Dclk1 – Serine/threonine-protein kinase DCLK1 in Rattus norvegicus [O08875]

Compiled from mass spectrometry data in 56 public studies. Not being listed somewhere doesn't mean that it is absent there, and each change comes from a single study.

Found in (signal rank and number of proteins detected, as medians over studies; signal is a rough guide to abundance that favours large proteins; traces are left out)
- cortical neurons | no. 99 of 3300 (2 studies, 71 to 130)
- medial prefrontal cortex | no. 200 of 4500 (1 study)
- medial amygdala | no. 260 of 4500 (1 study)
- frontal cortex | no. 350 of 5800 (2 studies, 150 to 550)
- hippocampus | no. 360 of 4200 (10 studies, middle half 280 to 570)
- neocortex | no. 400 of 3300 (1 study)
- cerebral cortex | no. 630 of 3900 (1 study)
- neurointermediate lobe of pituitary | no. 900 of 7400 (2 studies, 830 to 970)
- INS-1E cells | no. 1300 of 10000 (1 study)
- nucleus accumbens | no. 1000 of 5900 (2 studies, 410 to 1600)
- cerebellar white matter | no. 930 of 4900 (1 study)
- brain | no. 760 of 2800 (7 studies, 200 to 1200)
- visual cortex | no. 650 of 1900 (1 study)
- RCS cells | no. 900 of 3400 (1 study)
- cerebellum molecular layer | no. 1200 of 5100 (1 study)
- trigeminal ganglion | no. 1200 of 4800 (1 study)
- spinal cord | no. 1500 of 5500 (4 studies, 230 to 3000)
- lateral septum | no. 1400 of 3800 (1 study)
- spinal dorsal horn | no. 1000 of 1700 (1 study)
- bone marrow mesenchymal stromal cells | no. 2300 of 7300 (1 study)
- cardiac fibroblasts | no. 1400 of 2800 (1 study)
- Sertoli cells | no. 1900 of 4400 (1 study)
- kidney | no. 1600 of 2700 (1 study)
- cardiomyocytes | no. 1900 of 3000 (1 study)
- cultured neuronal cells | no. 2800 of 6300 (1 study)
- INS-1 cells | no. 2700 of 5000 (1 study)
- INS-1 832/13 cells | no. 2100 of 3200 (1 study)
- atrial cardiomyocytes | no. 2600 of 4400 (1 study)
- submandibular gland | no. 2800 of 4700 (1 study)
- lung | no. 4600 of 7600 (2 studies, 2900 to 6200)
- heart | no. 4400 of 6700 (1 study)

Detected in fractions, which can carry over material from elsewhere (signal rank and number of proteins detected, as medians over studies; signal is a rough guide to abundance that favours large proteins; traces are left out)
- frontal cortex, synaptosomes | no. 190 of 6700 (1 study)
- hippocampus, synaptoneurosomes | no. 200 of 3800 (1 study)
- forebrain, nucleus | no. 110 of 850 (1 study)
- INS-1E cells, membranes | no. 720 of 9300 (1 study)
- brain, synaptic vesicles | no. 520 of 3200 (1 study)
- INS-1E cells, cytoplasm | no. 1200 of 6800 (1 study)
- striatum, membranes | no. 710 of 2400 (1 study)
- INS-1E cells, nucleus | no. 2100 of 9300 (1 study)

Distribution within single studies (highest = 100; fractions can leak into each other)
- brain 100
- fractions of INS-1E cells: membranes 100, cytoplasm 65, whole 49, nucleus 28

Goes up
- 1 day of differentiation vs undifferentiated myoblasts — membrane-enriched fraction of rat L6 myoblast cell line differentiated into myotubes — 1.4-fold (n=3)
- 3 days of differentiation vs undifferentiated myoblasts — membrane-enriched fraction of rat L6 myoblast cell line differentiated into myotubes — 2.4-fold (n=3)
- 7-day myotubes vs undifferentiated myoblasts — membrane-enriched fraction of rat L6 myoblast cell line differentiated into myotubes — 3.9-fold (n=3)

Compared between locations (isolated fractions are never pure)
- synaptic vesicle fraction vs synaptosome fraction — Rattus norvegicus brain — 1.9-fold lower (n=3)
- brain vs liver — Rattus norvegicus — quantified only in brain (n=3)
- cardiac fibroblasts vs cardiomyocytes — Rattus norvegicus — 2.5-fold higher (n=3)
- defect callus with scaffold vs contralateral bone, non-diabetic rats, 21 days — femoral bone tissue of rats — 1.6-fold higher (n=4)
- defect callus with scaffold vs contralateral bone, diabetic rats, 21 days — femoral bone tissue of rats — 1.5-fold higher (n=4)
- membrane fraction vs total lysate — Rattus norvegicus INS-1E cells — 1.6-fold higher (n=3)
- nucleus vs total lysate — Rattus norvegicus INS-1E cells — 1.8-fold lower (n=3)

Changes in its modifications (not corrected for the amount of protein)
- S23 phosphorylation (O08875): hyperosmotic stress vs untreated — differentiated rat L6 myotubes — 3.4-fold lower (n=3)
- S30 phosphorylation (O08875): hyperosmotic stress vs untreated — differentiated rat L6 myotubes — 1.8-fold higher (n=3)
- S46 phosphorylation (O08875): thapsigargin vs untreated — differentiated rat L6 myotubes — 1.6-fold higher (n=4)
- S46 phosphorylation (O08875): hyperosmotic stress vs untreated — differentiated rat L6 myotubes — 1.9-fold higher (n=3)
- S48 phosphorylation (O08875): DNP vs untreated — differentiated rat L6 myotubes — 1.8-fold higher (n=4)
- S51 phosphorylation (O08875): DNP vs untreated — differentiated rat L6 myotubes — 1.8-fold higher (n=4)
- T29 phosphorylation (O08875): hyperosmotic stress vs untreated — differentiated rat L6 myotubes — 120-fold lower (n=3)